Mus musculus Sumf2 Inactive C-alpha-formylglycine-generating enzyme 2

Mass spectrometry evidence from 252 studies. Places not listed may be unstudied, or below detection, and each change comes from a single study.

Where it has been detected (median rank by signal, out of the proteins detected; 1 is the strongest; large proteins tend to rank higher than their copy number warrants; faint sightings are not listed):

  hepatoma cells [rank 1200 of 8600 (1 study)]
  Y1 cells [rank 880 of 3400 (1 study)]
  podocytes [rank 1800 of 7400 (1 study)]
  lung fibroblasts [rank 1900 of 7100 (1 study)]
  renal proximal tubule cells [rank 1000 of 2000 (1 study)]
  C2C12 myoblasts [rank 1000 of 1700 (1 study)]
  bEnd.3 cells [rank 1800 of 5300 (2 studies)]
  immortalized bone marrow-derived macrophages [rank 2000 of 6300 (1 study)]
  C2C12 cells [rank 2000 of 6100 (2 studies, 1600 to 2300)]
  astrocytes [rank 2100 of 6800 (2 studies, 2000 to 2300)]
  pancreatic cancer cells [rank 2300 of 7100 (1 study)]
  embryonic fibroblasts [rank 2200 of 6400 (19 studies, middle half 1800 to 2600)]
  B16 cells [rank 2100 of 5600 (1 study)]
  small cell lung cancer cells [rank 2100 of 5700 (1 study)]
  pericytes [rank 2000 of 5000 (1 study)]
  gonadal adipose tissue [rank 2300 of 6400 (1 study)]
  spinal cord stem cell cultures [rank 2500 of 7700 (1 study)]
  mIMCD-3 cells [rank 2100 of 5100 (2 studies, 2000 to 2100)]
  gonadal white adipocytes [rank 2500 of 7600 (1 study)]
  mini-oocytes [rank 2300 of 6000 (1 study)]
  calvarial osteoblasts [rank 2000 of 4800 (1 study)]
  BMA3.1A7 cells [rank 2200 of 5500 (1 study)]
  pluripotent stem cells [rank 2500 of 7000 (1 study)]
  NIH-3T3 cells [rank 2100 of 4900 (7 studies, 1700 to 3000)]
  ovary [rank 2500 of 6900 (2 studies, 2300 to 2700)]
  mast cells [rank 2500 of 6600 (1 study)]
  embryonic stem cells [rank 2200 of 5100 (22 studies, middle half 1900 to 3100)]
  primary myoblasts [rank 2200 of 5000 (2 studies, 2100 to 2400)]
  Hepa 1-6 cells [rank 2800 of 7800 (1 study)]
  fibroblasts [rank 2500 of 6400 (2 studies, 2400 to 2700)]
  back skin [rank 1900 of 3600 (1 study)]
  MIN6 cells [rank 3000 of 8300 (1 study)]
  E0771 cells [rank 2600 of 6000 (1 study)]
  bone marrow-derived macrophages [rank 2700 of 6200 (7 studies, 1800 to 3100)]
  rectus femoris muscle [rank 1800 of 2700 (1 study)]
  epididymal white adipose tissue [rank 2700 of 6200 (3 studies, 2600 to 3100)]
  CGR8 cells [rank 2700 of 6000 (1 study)]
  visceral adipose tissue [rank 2800 of 6300 (2 studies, 1500 to 4100)]
  forepaw [rank 2100 of 3500 (1 study)]
  pancreatic epithelial cells [rank 2600 of 5400 (1 study)]
  macrophages [rank 2600 of 5500 (2 studies, 1900 to 3400)]
  hippocampal neurons [rank 3200 of 8000 (1 study)]
  GT1-7 cells [rank 2300 of 4200 (1 study)]
  peritoneal macrophages [rank 2900 of 6800 (1 study)]
  cultured microglia [rank 3000 of 7000 (1 study)]
  subcutaneous white adipose tissue [rank 2800 of 6100 (3 studies, 2400 to 3600)]
  N9 microglia [rank 2900 of 6300 (1 study)]
  subcutaneous adipose tissue [rank 2800 of 6200 (2 studies, 1700 to 4000)]
  RAW264.7 cells [rank 2400 of 4500 (2 studies, 760 to 4100)]
  neuroblastoma tumor [rank 3300 of 8200 (2 studies, 1900 to 4800)]
  BV-2 cells [rank 2900 of 6200 (3 studies, 1700 to 3100)]
  gastruloids [rank 2600 of 5000 (1 study)]
  3T3-L1 adipocytes [rank 2000 of 3000 (1 study)]
  IMG microglial cells [rank 3300 of 7700 (2 studies, 3200 to 3400)]
  lung tumor [rank 2800 of 5500 (1 study)]
  posterior presomitic mesoderm [rank 3200 of 7400 (1 study)]
  MEF cells [rank 2700 of 5100 (1 study)]
  anterior presomitic mesoderm [rank 3400 of 7500 (1 study)]
  full-grown oocytes [rank 2500 of 4200 (1 study)]
  jejunum [rank 3400 of 7600 (2 studies, 2000 to 4900)]
  cortical neurons [rank 3500 of 7700 (2 studies, 3000 to 3900)]
  paw skin [rank 3300 of 6900 (2 studies, 3100 to 3400)]
  neural stem cells [rank 3200 of 6500 (2 studies, 2400 to 4100)]
  somites [rank 3500 of 7500 (1 study)]
  microglia [rank 3100 of 6100 (4 studies, 2500 to 4100)]
  C2C12 myotubes [rank 2500 of 3800 (3 studies, 2200 to 2800)]
  embryo head [rank 3600 of 7400 (1 study)]
  cancer-associated fibroblasts [rank 3100 of 5500 (1 study)]
  blood progenitor cells [rank 3800 of 8300 (1 study)]
  Hoxb8 progenitor cells [rank 2900 of 4800 (1 study)]
  hematopoietic progenitor cells [rank 3500 of 6600 (1 study)]
  kidney medullary cells [rank 2900 of 4200 (1 study)]
  retina [rank 3600 of 6800 (2 studies, 3400 to 3800)]
  liver [rank 3600 of 6400 (24 studies, middle half 3100 to 3800)]
  intestine [rank 4000 of 7800 (2 studies, 3100 to 4900)]
  pancreatic cancer organoids [rank 3200 of 5100 (1 study)]
  CD8+ T cells [rank 3700 of 6800 (9 studies, middle half 3500 to 4000)]
  spleen [rank 4100 of 8200 (6 studies, 3400 to 4700)]
  lung [rank 4000 of 7900 (7 studies, 3500 to 6400)]
  cytotoxic T cells [rank 3700 of 6700 (4 studies, 3300 to 4500)]
  cortical astrocytes [rank 3700 of 6500 (1 study)]
  γδT17 cells [rank 3600 of 6100 (1 study)]
  Neuro-2a cells [rank 3900 of 7200 (2 studies, 3800 to 4100)]
  J774A.1 cells [rank 3600 of 5900 (1 study)]
  hepatocytes [rank 3800 of 6600 (3 studies, 1100 to 4300)]
  thymus [rank 4200 of 7900 (2 studies, 4000 to 4300)]
  MII oocytes [rank 3400 of 5200 (2 studies, 3100 to 3600)]
  testis [rank 4300 of 8600 (3 studies, 2900 to 4400)]
  T cells [rank 4000 of 7400 (1 study)]
  hippocampus [rank 3900 of 6800 (3 studies, 3600 to 4900)]
  kidney [rank 3900 of 6800 (7 studies, 1900 to 7200)]
  Ba/F3 cells [rank 3300 of 4900 (1 study)]
  splenic red pulp macrophages [rank 3800 of 6400 (1 study)]
  skeletal muscle [rank 4100 of 7500 (2 studies, 3100 to 5100)]
  lung adenocarcinoma cells [rank 3500 of 5500 (1 study)]
  spermatogonia [rank 4100 of 7300 (1 study)]
  brown adipose tissue [rank 3700 of 6000 (2 studies, 3300 to 4100)]
  head [rank 3600 of 5800 (1 study)]
  bone marrow inflammatory monocytes [rank 3900 of 6700 (1 study)]
  Th2 cells [rank 4100 of 7200 (2 studies, 3400 to 4800)]
  spinal cord neural stem cells [rank 3600 of 5400 (1 study)]
  glomerulus [rank 4200 of 7400 (2 studies, 3200 to 5200)]
  Th17 cells [rank 3800 of 6000 (1 study)]
  brain endothelial cells [rank 3900 of 6400 (2 studies, 3600 to 4200)]
  CD4+ T cells [rank 4100 of 7200 (4 studies, 3400 to 4500)]
  embryo [rank 3700 of 5700 (1 study)]
  cardiac outflow tract [rank 3900 of 6200 (1 study)]
  colon epithelial cells [rank 3900 of 6200 (2 studies, 2900 to 4900)]
  thoracic aorta [rank 4400 of 7900 (1 study)]
  stomach [rank 4400 of 7700 (3 studies, 3900 to 4600)]
  cortex [rank 4100 of 6700 (1 study)]
  cerebellum [rank 3900 of 6000 (2 studies, 3500 to 4200)]
  kidney tubules [rank 3900 of 6100 (2 studies, 3700 to 4000)]
  adipose tissue [rank 4100 of 6500 (1 study)]
  NSC-34 cells [rank 4000 of 6300 (1 study)]
  B cells [rank 4400 of 7500 (1 study)]
  LLC cells [rank 3800 of 5500 (1 study)]
  dorsal root ganglion [rank 4800 of 8800 (2 studies, 4700 to 4900)]
  lymph node T cells [rank 4400 of 7000 (1 study)]
  liver sinusoidal endothelial cells [rank 4200 of 6500 (1 study)]
  activated B cells [rank 4600 of 7800 (2 studies, 4500 to 4800)]
  sciatic nerve [rank 4400 of 7000 (3 studies, 4400 to 4500)]
  MutuDC cells [rank 4300 of 6400 (1 study)]
  bone marrow [rank 4700 of 7600 (2 studies, 3800 to 5500)]
  large intestine [rank 4600 of 7300 (1 study)]
  B16-F10 cells [rank 4600 of 7400 (1 study)]
  glomeruli [rank 5500 of 9700 (1 study)]
  small intestine [rank 4700 of 6900 (1 study)]
  pancreatic islets [rank 5200 of 8500 (2 studies, 4600 to 5800)]
  colon [rank 5800 of 9400 (2 studies, 5500 to 6200)]
  spinal cord macrophages [rank 5700 of 8400 (1 study)]
  kidney glomerulus [rank 6000 of 8800 (1 study)]

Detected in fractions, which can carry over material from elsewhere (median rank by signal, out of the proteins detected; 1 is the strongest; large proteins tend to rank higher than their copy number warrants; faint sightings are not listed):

  small intestinal epithelial cells, membranes [rank 510 of 6400 (1 study)]
  mesothelial cells, membranes [rank 520 of 6000 (1 study)]
  hepatic stellate cells, cytosol [rank 410 of 3100 (1 study)]
  hepatic stellate cells, membranes [rank 460 of 3900 (1 study)]
  small intestinal epithelial cells, cytosol [rank 660 of 4900 (1 study)]
  mesothelial cells, cytosol [rank 1100 of 4200 (1 study)]
  C2C12 cells, cytoplasm [rank 1500 of 6900 (1 study)]
  bone marrow, membranes [rank 1900 of 8500 (1 study)]

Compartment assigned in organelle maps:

  endoplasmic reticulum and golgi apparatus [E14TG2a cells]
  endoplasmic reticulum [cortical neurons]

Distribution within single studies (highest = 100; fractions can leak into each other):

  cultured microglia 100, BV-2 cells 90, microglia 18
  gonadal adipose tissue 100, subcutaneous white adipose tissue 96, skeletal muscle 67, bone marrow 50, down to brain 23
  paw skin 100, sciatic nerve 62, dorsal root ganglion 56, dorsal spinal cord 36
  fractions of 4T1 cells: motile vesicles 100, blebbisomes 36, 2800 g pellet 9, large extracellular vesicles 5

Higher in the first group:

  primary B cells from mouse lymph nodes | activated vs naive | 1.8x (n=3)
  B cells purified from lymph nodes of adult C57BL/6 mice | anti-CD40 + IL-4 (40 h) vs naive | 1.9x (n=3)
  B cells purified from lymph nodes of adult C57BL/6 mice | anti-IgM + anti-CD40 + IL-4 (40 h) vs naive | 1.8x (n=3)
  B cells purified from lymph nodes of adult C57BL/6 mice | anti-IgM + IL-4 (40 h) vs naive | 2.1x (n=3)
  primary CD4+ T cells from mice transduced with an empty vector | CD3/CD28 activation for 24 h vs non-stimulated, empty vector | 1.6x (n=4)
  primary CD4+ T cells from mice transduced with an empty vector | CD3/CD28 activation for 48 h vs non-stimulated, empty vector | 2x (n=4)
  CD8 T cells from spleen of mice | Ant2 knockout vs wild type | quantified only in Ant2 knockout (n=5)
  CD8+ T cells from wild-type mice | CD3/CD28 stimulation for 48 h vs not stimulated, Foxk1 knockout | 1.7x (n=4)
  EpCAM+ colonic epithelial cells sorted from distal colon of C57BL/6 mice | wild-type C. rodentium-attached cells (6 dpi) vs uninfected | 1.7x (n=3)
  EpCAM+ colonic epithelial cells sorted from distal colon of C57BL/6 mice | CRM12 C. rodentium-attached cells (6 dpi) vs uninfected | 1.7x (n=3)
  heart tissue of mice | heterozygous Chchd10 mutant knock-in vs wild type | 1.4x (n=4)
  hippocampus of 10-week-old male mice | CMTR1 conditional knockout (Emx1-Cre) vs wild type | 1.3x (n=4)
  immortalized mouse macrophages with CRISPR MARCKS knockout | LPS (24 h) vs untreated, in MARCKS knockout cells | 11x (n=3)
  intestinal epithelial cells isolated from the colon of mice | wild-type Citrobacter rodentium infection vs uninfected | 1.5x (n=2)
  mitochondria isolated from liver of adult C3H/HeJ mice | DEN-induced tumor vs saline-treated liver | 2.1x (n=8)
  mitochondria isolated from liver of adult C3H/HeJ mice | DEN-induced tumor vs nontumor tissue of DEN-treated mice | 1.9x (n=9)
  cytoplasmic fraction of livers from 3-month-old C57BL/6 mice | hepatocyte-specific Atg7 knockout vs control | 4.4x
  cytoplasmic fraction of livers from 3-month-old C57BL/6 mice | hepatocyte Atg7 knockout with p62 S351A vs control | 2.7x
  cytoplasmic fraction of livers from 3-month-old C57BL/6 mice | hepatocyte Atg7 knockout with p62 T352A vs control | 2.2x
  cultured primary mouse mast cells | IL-4 and IL-33 vs untreated | 1.5x (n=4)
  oocyte-like cells (mini-oocytes) induced in culture from mouse embryonic stem cells vs fully grown oocytes collected from ovaries of mice | 4F mini-oocytes (day 21) vs in vivo fully grown oocytes | 1.8x (n=3)
  mouse NIH-3T3 fibroblasts | valinomycin vs vehicle | 1.6x (n=3)
  oocytes isolated from mouse ovaries | postnatal day 15 vs day 10 | 2.1x (n=6)
  right ventricle of mice | Pkp2 conditional knockout vs control | 1.3x (n=5)
  sorted male germ cells from mouse testis | zygotene vs leptotene spermatocytes | 1.5x (n=3)

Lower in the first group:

  primary B cells from mouse lymph nodes | MYCi361 vs untreated, both activated | 1.6x (n=3)
  brain of C57BL/6J mice | 4 weeks vs 1 week of age | 1.9x (n=9)
  C2C12 mouse myotubes | sorafenib vs DMSO | 1.8x (n=3)
  mouse embryonic fibroblasts and early iPSC colonies during reprogramming with Yamanaka factors | day 3 vs day 0 of reprogramming, CYLD-deficient | 1.6x (n=3)
  mouse embryonic stem cells (E14TG2a) differentiated towards epiblast-like cells | 48 h of epiblast-like cell induction vs untreated | 1.8x (n=4)
  mouse embryonic stem cells (E14TG2a) differentiated towards epiblast-like cells | 72 h of epiblast-like cell induction vs untreated | 2.4x (n=4)
  mouse E14Tg2a embryonic stem cells | epiblast-like stem cells (72 h) vs 2iL ground state | 1.6x (n=3)
  epiblast-like cells differentiated for 48 h from mouse J1 embryonic stem cells vs naive mouse J1 embryonic stem cells cultured in 2i/LIF | epiblast-like cells (48 h differentiation) vs naive embryonic stem cells, both wild type | 2.2x (n=3)
  cranial motor neurons induced from mouse embryonic stem cells | cyclopiazonic acid (36 h) vs untreated | 1.6x (n=2)
  mouse embryonic stem cell-derived gastruloids | 72 h vs 0 h | 1.7x (n=3)
  mouse embryonic stem cell-derived gastruloids | 96 h vs 0 h | 1.7x (n=3)
  immortalized bone-marrow-derived macrophages from mice | Pam3CSK4 (100 ng/mL, 6 h) vs untreated | 4.2x (n=3)
  kidney of C57BL/6J mice | 4 weeks vs 1 week of age | 2x (n=10)
  Slc33a1 knockout KPK mouse lung cancer cells | Slc33a1 knockout with empty vector vs Slc33a1 cDNA add-back | 1.6x (n=3)
  liver of C57BL/6J mice | 4 weeks vs 1 week of age | 1.9x (n=10)
  cytoplasmic fraction of livers from 3-month-old C57BL/6 mice | p62 T352A knock-in vs p62 wild type, both with hepatocyte Atg7 knockout | 2x
  allograft tumors of mouse melanoma cells grown in C57BL/6 mice | Ndufs4 knockout vs non-targeting control | 1.5x (n=4)
  oocytes isolated from mouse ovaries | postnatal day 5 vs day 2 | 2.3x (n=6)
  primary hepatocytes isolated from liver of adult male C57BL/6NTac mice and 2D-cultured vs liver of adult male C57BL/6NTac mice | 24 h 2D culture of primary hepatocytes vs whole liver | 2x (n=8)

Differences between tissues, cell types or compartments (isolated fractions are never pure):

  extracellular vesicles from mouse 4T1 breast cancer cells | MoVes vs small EVs | quantified only in MoVes (n=3)
  extracellular vesicles from mouse 4T1 breast cancer cells | MoVes vs large EVs | 18x higher (n=3)